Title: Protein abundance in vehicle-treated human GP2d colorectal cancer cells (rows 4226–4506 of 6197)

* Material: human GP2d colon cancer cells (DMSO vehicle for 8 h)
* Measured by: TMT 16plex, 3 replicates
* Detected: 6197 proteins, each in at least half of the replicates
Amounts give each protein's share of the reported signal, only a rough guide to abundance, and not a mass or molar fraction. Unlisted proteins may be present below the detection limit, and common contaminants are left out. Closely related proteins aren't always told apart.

* IREB2 (Iron-responsive element-binding protein 2) [P48200] — 33 ppm
* PIWIL1 (Piwi-like protein 1) [Q96J94] — 33 ppm
* GSTZ1 (Maleylacetoacetate isomerase) [O43708] — 33 ppm
* COBL (Protein cordon-bleu) [O75128] — 33 ppm
* MRPS17 (Small ribosomal subunit protein uS17m) [Q9Y2R5] — 33 ppm
* SETDB1 (Histone-lysine N-methyltransferase SETDB1) [Q15047] — 33 ppm
* CCDC117 (Coiled-coil domain-containing protein 117) [Q8IWD4] — 33 ppm
* SLC35A4 (SLC35A4 upstream open reading frame protein) [L0R6Q1] — 33 ppm
* DDR1 (Epithelial discoidin domain-containing receptor 1) [Q08345] — 33 ppm
* FLYWCH2 (FLYWCH family member 2) [Q96CP2] — 33 ppm
* PLEKHA5 (Pleckstrin homology domain-containing family A member 5) [Q9HAU0] — 33 ppm
* ADAP1 (Arf-GAP with dual PH domain-containing protein 1) [O75689] — 33 ppm
* GTF2H4 (General transcription factor IIH subunit 4) [Q92759] — 33 ppm
* HIF1AN (Hypoxia-inducible factor 1-alpha inhibitor) [Q9NWT6] — 33 ppm
* BIN3 (Bridging integrator 3) [Q9NQY0] — 33 ppm
* ZDHHC5 (Palmitoyltransferase ZDHHC5) [Q9C0B5] — 33 ppm
* MRS2 (Magnesium transporter MRS2 homolog, mitochondrial) [Q9HD23] — 33 ppm
* TOR1A (Torsin-1A) [O14656] — 33 ppm
* TUBAL3 (Tubulin alpha chain-like 3) [A6NHL2] — 33 ppm
* UGT1A6 (UDP-glucuronosyltransferase 1A6) [P19224] — 33 ppm
* TMEM192 (Transmembrane protein 192) [Q8IY95] — 33 ppm
* SPAST (Spastin) [Q9UBP0] — 33 ppm
* ACTR10 (Actin-related protein 10) [Q9NZ32] — 33 ppm
* POTEE/POTEF (POTE ankyrin domain family member E) [Q6S8J3] — 33 ppm
* ZC3HC1 (Zinc finger C3HC-type protein 1) [Q86WB0] — 33 ppm
* CCDC85C (Coiled-coil domain-containing protein 85C) [A6NKD9] — 33 ppm
* POLR2L (DNA-directed RNA polymerases I, II, and III subunit RPABC5) [P62875] — 33 ppm
* URI1 (Unconventional prefoldin RPB5 interactor 1) [O94763] — 33 ppm
* CRTAP (Cartilage-associated protein) [O75718] — 33 ppm
* RXRA (Retinoic acid receptor RXR-alpha) [P19793] — 33 ppm
* ABHD17C (Alpha/beta hydrolase domain-containing protein 17C) [Q6PCB6] — 33 ppm
* HERC1 (Probable E3 ubiquitin-protein ligase HERC1) [Q15751] — 33 ppm
* PUDP (Pseudouridine-5'-phosphatase) [Q08623] — 33 ppm
* ALAS1 (5-aminolevulinate synthase, non-specific, mitochondrial) [P13196] — 33 ppm
* RBFA (Putative ribosome-binding factor A, mitochondrial) [Q8N0V3] — 33 ppm
* ABCC4 (ATP-binding cassette sub-family C member 4) [O15439] — 33 ppm
* SORT1 (Sortilin) [Q99523] — 33 ppm
* CTSH (Pro-cathepsin H) [P09668] — 33 ppm
* ASF1A (Histone chaperone ASF1A) [Q9Y294] — 33 ppm
* EIF4ENIF1 (Eukaryotic translation initiation factor 4E transporter) [Q9NRA8] — 33 ppm
* NGEF (Ephexin-1) [Q8N5V2] — 33 ppm
* ATXN7L3B (Ataxin-7-like protein 3B) [Q96GX2] — 33 ppm
* TIPIN (TIMELESS-interacting protein) [Q9BVW5] — 33 ppm
* GATB (Glutamyl-tRNA(Gln) amidotransferase subunit B, mitochondrial) [O75879] — 32 ppm
* TMEM9 (Proton-transporting V-type ATPase complex assembly regulator TMEM9) [Q9P0T7] — 32 ppm
* COPS7A (COP9 signalosome complex subunit 7a) [Q9UBW8] — 32 ppm
* RPF1 (Ribosome production factor 1) [Q9H9Y2] — 32 ppm
* SFXN2 (Sideroflexin-2) [Q96NB2] — 32 ppm
* SELENOF (Selenoprotein F) [O60613] — 32 ppm
* FBXL18 (F-box/LRR-repeat protein 18) [Q96ME1] — 32 ppm
* SMG9 (Nonsense-mediated mRNA decay factor SMG9) [Q9H0W8] — 32 ppm
* NDUFB7 (NADH dehydrogenase [ubiquinone] 1 beta subcomplex subunit 7) [P17568] — 32 ppm
* GMIP (GEM-interacting protein) [Q9P107] — 32 ppm
* PARD6B (Partitioning defective 6 homolog beta) [Q9BYG5] — 32 ppm
* MTMR12 (Myotubularin-related protein 12) [Q9C0I1] — 32 ppm
* MRPS16 (Small ribosomal subunit protein bS16m) [Q9Y3D3] — 32 ppm
* ATP11C (Phospholipid-transporting ATPase IG) [Q8NB49] — 32 ppm
* RIMOC1 (RAB7A-interacting MON1-CCZ1 complex subunit 1) [A6NDU8] — 32 ppm
* IFT25 (Intraflagellar transport protein 25 homolog) [Q9Y547] — 32 ppm
* P3H1 (Prolyl 3-hydroxylase 1) [Q32P28] — 32 ppm
* DIP2A (Disco-interacting protein 2 homolog A) [Q14689] — 32 ppm
* SAMD4B (Protein Smaug homolog 2) [Q5PRF9] — 32 ppm
* RAB27A (Ras-related protein Rab-27A) [P51159] — 32 ppm
* RBMXL1 (RNA binding motif protein, X-linked-like-1) [Q96E39] — 32 ppm
* COX17 (Cytochrome c oxidase copper chaperone) [Q14061] — 32 ppm
* TSPAN15 (Tetraspanin-15) [O95858] — 32 ppm
* DYM (Dymeclin) [Q7RTS9] — 32 ppm
* IFT172 (Intraflagellar transport protein 172 homolog) [Q9UG01] — 32 ppm
* PAAF1 (Proteasomal ATPase-associated factor 1) [Q9BRP4] — 32 ppm
* ELOVL1 (Very long chain fatty acid elongase 1) [Q9BW60] — 32 ppm
* TRABD (TraB domain-containing protein) [Q9H4I3] — 32 ppm
* STK3 (Serine/threonine-protein kinase 3) [Q13188] — 32 ppm
* ZCCHC17 (Zinc finger CCHC domain-containing protein 17) [Q9NP64] — 32 ppm
* MRPL35 (Large ribosomal subunit protein bL35m) [Q9NZE8] — 32 ppm
* CGN (Cingulin) [Q9P2M7] — 32 ppm
* TFDP1 (Transcription factor Dp-1) [Q14186] — 32 ppm
* AMACR (Alpha-methylacyl-CoA racemase) [Q9UHK6] — 32 ppm
* SOX9 (Transcription factor SOX-9) [P48436] — 32 ppm
* EML6 (Echinoderm microtubule-associated protein-like 6) [Q6ZMW3] — 32 ppm
* DAXX (Death domain-associated protein 6) [Q9UER7] — 32 ppm
* NPTN (Neuroplastin) [Q9Y639] — 32 ppm
* NDUFB8 (NADH dehydrogenase [ubiquinone] 1 beta subcomplex subunit 8, mitochondrial) [O95169] — 32 ppm
* C19orf53 (Leydig cell tumor 10 kDa protein homolog) [Q9UNZ5] — 32 ppm
* RBM42 (RNA-binding protein 42) [Q9BTD8] — 32 ppm
* SLC9A2 (Sodium/hydrogen exchanger 2) [Q9UBY0] — 32 ppm
* MUL1 (Mitochondrial ubiquitin ligase activator of NFKB 1) [Q969V5] — 32 ppm
* NUDT2 (Bis(5'-nucleosyl)-tetraphosphatase [asymmetrical]) [P50583] — 32 ppm
* MASTL (Serine/threonine-protein kinase greatwall) [Q96GX5] — 32 ppm
* KAT2A (Histone acetyltransferase KAT2A) [Q92830] — 32 ppm
* RBBP9 (Serine hydrolase RBBP9) [O75884] — 32 ppm
* GPC4 (Glypican-4) [O75487] — 32 ppm
* AP3S1 (AP-3 complex subunit sigma-1) [Q92572] — 32 ppm
* SPEN (Msx2-interacting protein) [Q96T58] — 32 ppm
* HINT3 (Adenosine 5'-monophosphoramidase HINT3) [Q9NQE9] — 32 ppm
* ELP2 (Elongator complex protein 2) [Q6IA86] — 32 ppm
* SNX18 (Sorting nexin-18) [Q96RF0] — 32 ppm
* STAT6 (Signal transducer and activator of transcription 6) [P42226] — 32 ppm
* NIPBL (Nipped-B-like protein) [Q6KC79] — 32 ppm
* BLOC1S3 (Biogenesis of lysosome-related organelles complex 1 subunit 3) [Q6QNY0] — 32 ppm
* GTF2A2 (Transcription initiation factor IIA subunit 2) [P52657] — 32 ppm
* COX7A2L (Cytochrome c oxidase subunit 7A2-like, mitochondrial) [O14548] — 32 ppm
* PON2 (Serum paraoxonase/arylesterase 2) [Q15165] — 32 ppm
* CASTOR2 (Cytosolic arginine sensor for mTORC1 subunit 2) [A6NHX0] — 32 ppm
* PSMB10 (Proteasome subunit beta type-10) [P40306] — 32 ppm
* SS18 (Protein SSXT) [Q15532] — 32 ppm
* TMEM30A (Cell cycle control protein 50A) [Q9NV96] — 32 ppm
* MYO15B (Unconventional myosin-XVB) [Q96JP2] — 32 ppm
* NDUFS5 (NADH dehydrogenase [ubiquinone] iron-sulfur protein 5) [O43920] — 32 ppm
* MAPK8 (Mitogen-activated protein kinase 8) [P45983] — 32 ppm
* COQ3 (Ubiquinone biosynthesis O-methyltransferase, mitochondrial) [Q9NZJ6] — 32 ppm
* MAN1A2 (Mannosyl-oligosaccharide 1,2-alpha-mannosidase IB) [O60476] — 32 ppm
* TAF6L (TAF6-like RNA polymerase II p300/CBP-associated factor-associated factor 65 kDa subunit 6L) [Q9Y6J9] — 32 ppm
* CYB5R4 (Cytochrome b5 reductase 4) [Q7L1T6] — 32 ppm
* KIF3B (Kinesin-like protein KIF3B) [O15066] — 32 ppm
* SRP19 (Signal recognition particle 19 kDa protein) [P09132] — 32 ppm
* ATRX (Transcriptional regulator ATRX) [P46100] — 32 ppm
* RFK (Riboflavin kinase) [Q969G6] — 31 ppm
* TAMM41 (Phosphatidate cytidylyltransferase, mitochondrial) [Q96BW9] — 31 ppm
* NMI (N-myc-interactor) [Q13287] — 31 ppm
* ATE1 (Arginyl-tRNA--protein transferase 1) [O95260] — 31 ppm
* ITM2C (Integral membrane protein 2C) [Q9NQX7] — 31 ppm
* RNF31 (E3 ubiquitin-protein ligase RNF31) [Q96EP0] — 31 ppm
* HDDC3 (Guanosine-3',5'-bis(diphosphate) 3'-pyrophosphohydrolase MESH1) [Q8N4P3] — 31 ppm
* EDEM3 (ER degradation-enhancing alpha-mannosidase-like protein 3) [Q9BZQ6] — 31 ppm
* TIMM29 (Mitochondrial import inner membrane translocase subunit Tim29) [Q9BSF4] — 31 ppm
* REPS1 (RalBP1-associated Eps domain-containing protein 1) [Q96D71] — 31 ppm
* MON2 (Protein MON2 homolog) [Q7Z3U7] — 31 ppm
* GATC (Glutamyl-tRNA(Gln) amidotransferase subunit C, mitochondrial) [O43716] — 31 ppm
* ASCC1 (Activating signal cointegrator 1 complex subunit 1) [Q8N9N2] — 31 ppm
* HSF1 (Heat shock factor protein 1) [Q00613] — 31 ppm
* RMC1 (Regulator of MON1-CCZ1 complex) [Q96DM3] — 31 ppm
* AAMDC (Mth938 domain-containing protein) [Q9H7C9] — 31 ppm
* KIAA2013 (Uncharacterized protein KIAA2013) [Q8IYS2] — 31 ppm
* NMES1 (Normal mucosa of esophagus-specific gene 1 protein) [Q9C002] — 31 ppm
* BAG1 (BAG family molecular chaperone regulator 1) [Q99933] — 31 ppm
* CLYBL (Citramalyl-CoA lyase, mitochondrial) [Q8N0X4] — 31 ppm
* SDE2 (Splicing regulator SDE2) [Q6IQ49] — 31 ppm
* THOC7 (THO complex subunit 7) [Q6I9Y2] — 31 ppm
* KLHL11 (Kelch-like protein 11) [Q9NVR0] — 31 ppm
* GPR39 (G-protein coupled receptor 39) [O43194] — 31 ppm
* PSEN1 (Presenilin-1) [P49768] — 31 ppm
* WDR74 (WD repeat-containing protein 74) [Q6RFH5] — 31 ppm
* BRI3BP (BRI3-binding protein) [Q8WY22] — 31 ppm
* SASS6 (Spindle assembly abnormal protein 6 homolog) [Q6UVJ0] — 31 ppm
* RABEPK (Rab9 effector protein with kelch motifs) [Q7Z6M1] — 31 ppm
* CHCHD2/CHCHD2P9 (Coiled-coil-helix-coiled-coil-helix domain-containing protein 2) [Q9Y6H1] — 31 ppm
* ERAL1 (GTPase Era, mitochondrial) [O75616] — 31 ppm
* SMAP1 (Stromal membrane-associated protein 1) [Q8IYB5] — 31 ppm
* GALNT5 (Polypeptide N-acetylgalactosaminyltransferase 5) [Q7Z7M9] — 31 ppm
* STARD7 (StAR-related lipid transfer protein 7, mitochondrial) [Q9NQZ5] — 31 ppm
* WDR73 (Integrator complex assembly factor WDR73) [Q6P4I2] — 31 ppm
* VPS45 (Vacuolar protein sorting-associated protein 45) [Q9NRW7] — 30 ppm
* GNG12 (Guanine nucleotide-binding protein G(I)/G(S)/G(O) subunit gamma-12) [Q9UBI6] — 30 ppm
* WDR89 (WD repeat-containing protein 89) [Q96FK6] — 30 ppm
* PHF14 (PHD finger protein 14) [O94880] — 30 ppm
* CDC20 (Cell division cycle protein 20 homolog) [Q12834] — 30 ppm
* GPALPP1 (GPALPP motifs-containing protein 1) [Q8IXQ4] — 30 ppm
* GRK6 (G protein-coupled receptor kinase 6) [P43250] — 30 ppm
* PISD (Phosphatidylserine decarboxylase proenzyme, mitochondrial) [Q9UG56] — 30 ppm
* TUT7 (Terminal uridylyltransferase 7) [Q5VYS8] — 30 ppm
* METTL17 (Ribosome assembly protein METTL17, mitochondrial) [Q9H7H0] — 30 ppm
* PARD3 (Partitioning defective 3 homolog) [Q8TEW0] — 30 ppm
* FIS1 (Mitochondrial fission 1 protein) [Q9Y3D6] — 30 ppm
* CHID1 (Chitinase domain-containing protein 1) [Q9BWS9] — 30 ppm
* RRP36 (Ribosomal RNA processing protein 36 homolog) [Q96EU6] — 30 ppm
* WDR13 (WD repeat-containing protein 13) [Q9H1Z4] — 30 ppm
* TIMM17A (Mitochondrial import inner membrane translocase subunit Tim17-A) [Q99595] — 30 ppm
* TGS1 (Trimethylguanosine synthase) [Q96RS0] — 30 ppm
* RUSC1 (AP-4 complex accessory subunit RUSC1) [Q9BVN2] — 30 ppm
* PSMB9 (Proteasome subunit beta type-9) [P28065] — 30 ppm
* HKDC1 (Hexokinase HKDC1) [Q2TB90] — 30 ppm
* ZMIZ2 (Zinc finger MIZ domain-containing protein 2) [Q8NF64] — 30 ppm
* NUP42 (Nucleoporin NUP42) [O15504] — 30 ppm
* DNAJC19 (Mitochondrial import inner membrane translocase subunit TIM14) [Q96DA6] — 30 ppm
* MAGI3 (Membrane-associated guanylate kinase, WW and PDZ domain-containing protein 3) [Q5TCQ9] — 30 ppm
* ZCCHC3 (Zinc finger CCHC domain-containing protein 3) [Q9NUD5] — 30 ppm
* NEDD8 (Ubiquitin-like protein NEDD8) [Q15843] — 30 ppm
* TIMM17B (Mitochondrial import inner membrane translocase subunit Tim17-B) [O60830] — 30 ppm
* ZDHHC17 (Palmitoyltransferase ZDHHC17) [Q8IUH5] — 30 ppm
* RAB11FIP5 (Rab11 family-interacting protein 5) [Q9BXF6] — 30 ppm
* GPSM2 (G-protein-signaling modulator 2) [P81274] — 30 ppm
* HAUS7 (HAUS augmin-like complex subunit 7) [Q99871] — 30 ppm
* SH3PXD2A (SH3 and PX domain-containing protein 2A) [Q5TCZ1] — 30 ppm
* DNAJC5 (DnaJ homolog subfamily C member 5) [Q9H3Z4] — 30 ppm
* FNDC3B (Fibronectin type III domain-containing protein 3B) [Q53EP0] — 30 ppm
* ISCU (Iron-sulfur cluster assembly enzyme ISCU) [Q9H1K1] — 30 ppm
* SMAD2 (Mothers against decapentaplegic homolog 2) [Q15796] — 30 ppm
* BAG4 (BAG family molecular chaperone regulator 4) [O95429] — 30 ppm
* PPFIBP2 (Liprin-beta-2) [Q8ND30] — 30 ppm
* ACSM3 (Acyl-coenzyme A synthetase ACSM3, mitochondrial) [Q53FZ2] — 30 ppm
* WWP1 (NEDD4-like E3 ubiquitin-protein ligase WWP1) [Q9H0M0] — 30 ppm
* PPM1L (Protein phosphatase 1L) [Q5SGD2] — 30 ppm
* MRPL24 (Large ribosomal subunit protein uL24m) [Q96A35] — 30 ppm
* HELZ (Probable helicase with zinc finger domain) [P42694] — 29 ppm
* FHIP2A (FHF complex subunit HOOK interacting protein 2A) [Q5W0V3] — 29 ppm
* DAPK2 (Death-associated protein kinase 2) [Q9UIK4] — 29 ppm
* INTS11 (Integrator complex subunit 11) [Q5TA45] — 29 ppm
* DHX32 (Putative pre-mRNA-splicing factor ATP-dependent RNA helicase DHX32) [Q7L7V1] — 29 ppm
* TNRC6B (Trinucleotide repeat-containing gene 6B protein) [Q9UPQ9] — 29 ppm
* FBXO7 (F-box only protein 7) [Q9Y3I1] — 29 ppm
* DCAF11 (DDB1- and CUL4-associated factor 11) [Q8TEB1] — 29 ppm
* MVB12A (Multivesicular body subunit 12A) [Q96EY5] — 29 ppm
* SCAMP2 (Secretory carrier-associated membrane protein 2) [O15127] — 29 ppm
* SLC39A7 (Zinc transporter SLC39A7) [Q92504] — 29 ppm
* TSEN34 (tRNA-splicing endonuclease subunit Sen34) [Q9BSV6] — 29 ppm
* CUTA (Protein CutA) [O60888] — 29 ppm
* STX6 (Syntaxin-6) [O43752] — 29 ppm
* TLK1 (Serine/threonine-protein kinase tousled-like 1) [Q9UKI8] — 29 ppm
* RAB6B (Ras-related protein Rab-6B) [Q9NRW1] — 29 ppm
* PRKCD (Protein kinase C delta type) [Q05655] — 29 ppm
* CEACAM1 (Cell adhesion molecule CEACAM1) [P13688] — 29 ppm
* TTC27 (Tetratricopeptide repeat protein 27) [Q6P3X3] — 29 ppm
* CXorf38 (Uncharacterized protein CXorf38) [Q8TB03] — 29 ppm
* RAB33B (Ras-related protein Rab-33B) [Q9H082] — 29 ppm
* KHDC4 (KH homology domain-containing protein 4) [Q7Z7F0] — 29 ppm
* WARS2 (Tryptophan--tRNA ligase, mitochondrial) [Q9UGM6] — 29 ppm
* FNTA (Protein farnesyltransferase/geranylgeranyltransferase type-1 subunit alpha) [P49354] — 29 ppm
* MRPL32 (Large ribosomal subunit protein bL32m) [Q9BYC8] — 29 ppm
* FAM120B (Constitutive coactivator of peroxisome proliferator-activated receptor gamma) [Q96EK7] — 29 ppm
* SPRYD7 (SPRY domain-containing protein 7) [Q5W111] — 29 ppm
* PAK6 (Serine/threonine-protein kinase PAK 6) [Q9NQU5] — 29 ppm
* ARPP19 (cAMP-regulated phosphoprotein 19) [P56211] — 29 ppm
* G6PC3 (Glucose-6-phosphatase 3) [Q9BUM1] — 29 ppm
* HSP90AA4P (Putative heat shock protein HSP 90-alpha A4) [Q58FG1] — 29 ppm
* VPS37B (Vacuolar protein sorting-associated protein 37B) [Q9H9H4] — 29 ppm
* PNKD (Probable thioesterase PNKD) [Q8N490] — 29 ppm
* PIK3CB (Phosphatidylinositol 4,5-bisphosphate 3-kinase catalytic subunit beta isoform) [P42338] — 29 ppm
* C1GALT1C1 (C1GALT1-specific chaperone 1) [Q96EU7] — 29 ppm
* NSMCE4A (Non-structural maintenance of chromosomes element 4 homolog A) [Q9NXX6] — 29 ppm
* CHD2 (Chromodomain-helicase-DNA-binding protein 2) [O14647] — 29 ppm
* C1orf122 (Uncharacterized protein C1orf122) [Q6ZSJ8] — 29 ppm
* NT5C (5'(3')-deoxyribonucleotidase, cytosolic type) [Q8TCD5] — 29 ppm
* SLC29A1 (Equilibrative nucleoside transporter 1) [Q99808] — 29 ppm
* Q6ZSR9 (Uncharacterized protein FLJ45252) — 29 ppm
* DPM3 (Dolichol-phosphate mannosyltransferase subunit 3) [Q9P2X0] — 29 ppm
* AURKA (Aurora kinase A) [O14965] — 29 ppm
* INPPL1 (Phosphatidylinositol 3,4,5-trisphosphate 5-phosphatase 2) [O15357] — 29 ppm
* DMAC2L (ATP synthase subunit s, mitochondrial) [Q99766] — 29 ppm
* GPAT4 (Glycerol-3-phosphate acyltransferase 4) [Q86UL3] — 29 ppm
* CTDSPL2 (CTD small phosphatase-like protein 2) [Q05D32] — 28 ppm
* HMOX1 (Heme oxygenase 1) [P09601] — 28 ppm
* RNASEL (2-5A-dependent ribonuclease) [Q05823] — 28 ppm
* MZT2A (Mitotic-spindle organizing protein 2A) [Q6P582] — 28 ppm
* MRM1 (rRNA methyltransferase 1, mitochondrial) [Q6IN84] — 28 ppm
* CCDC9 (Coiled-coil domain-containing protein 9) [Q9Y3X0] — 28 ppm
* DYRK1A (Dual specificity tyrosine-phosphorylation-regulated kinase 1A) [Q13627] — 28 ppm
* RNLS (Renalase) [Q5VYX0] — 28 ppm
* HOMER1 (Homer protein homolog 1) [Q86YM7] — 28 ppm
* PVR (Poliovirus receptor) [P15151] — 28 ppm
* TRMT61A (tRNA (adenine(58)-N(1))-methyltransferase catalytic subunit TRMT61A) [Q96FX7] — 28 ppm
* MTR (Methionine synthase) [Q99707] — 28 ppm
* PRCC (Proline-rich protein PRCC) [Q92733] — 28 ppm
* RTN3 (Reticulon-3) [O95197] — 28 ppm
* EHMT1 (Histone-lysine N-methyltransferase EHMT1) [Q9H9B1] — 28 ppm
* AP5M1 (AP-5 complex subunit mu-1) [Q9H0R1] — 28 ppm
* AAK1 (AP2-associated protein kinase 1) [Q2M2I8] — 28 ppm
* FAM210A (Protein FAM210A) [Q96ND0] — 28 ppm
* FBXO21 (F-box only protein 21) [O94952] — 28 ppm
* OTUD6B (Deubiquitinase OTUD6B) [Q8N6M0] — 28 ppm
* PHRF1 (PHD and RING finger domain-containing protein 1) [Q9P1Y6] — 28 ppm
* LDHD (Probable D-lactate dehydrogenase, mitochondrial) [Q86WU2] — 28 ppm
* CLN6 (Ceroid-lipofuscinosis neuronal protein 6) [Q9NWW5] — 28 ppm
* MMGT1 (ER membrane protein complex subunit 5) [Q8N4V1] — 28 ppm
* OSBPL5 (Oxysterol-binding protein-related protein 5) [Q9H0X9] — 28 ppm
* SP100 (Nuclear autoantigen Sp-100) [P23497] — 28 ppm
* CYP2J2 (Cytochrome P450 2J2) [P51589] — 28 ppm
* INTS15 (Integrator complex subunit 15) [Q96N11] — 28 ppm
* FAM151A (Protein FAM151A) [Q8WW52] — 28 ppm
* EPS8 (Epidermal growth factor receptor kinase substrate 8) [Q12929] — 28 ppm
* SLC25A4 (ADP/ATP translocase 1) [P12235] — 28 ppm
* SPPL2B (Signal peptide peptidase-like 2B) [Q8TCT7] — 28 ppm
* BLOC1S1 (Biogenesis of lysosome-related organelles complex 1 subunit 1) [P78537] — 28 ppm
* TMEM186 (Transmembrane protein 186) [Q96B77] — 28 ppm
* EFL1 (Elongation factor-like GTPase 1) [Q7Z2Z2] — 28 ppm
* TMEM128 (Transmembrane protein 128) [Q5BJH2] — 28 ppm
* DPY19L1 (Protein C-mannosyl-transferase DPY19L1) [Q2PZI1] — 28 ppm
* APOBR (Apolipoprotein B receptor) [Q0VD83] — 28 ppm
* LTN1 (E3 ubiquitin-protein ligase listerin) [O94822] — 28 ppm
* ANO1 (Anoctamin-1) [Q5XXA6] — 28 ppm
* DST (Dystonin) [Q03001] — 28 ppm
* IP6K1 (Inositol hexakisphosphate kinase 1) [Q92551] — 28 ppm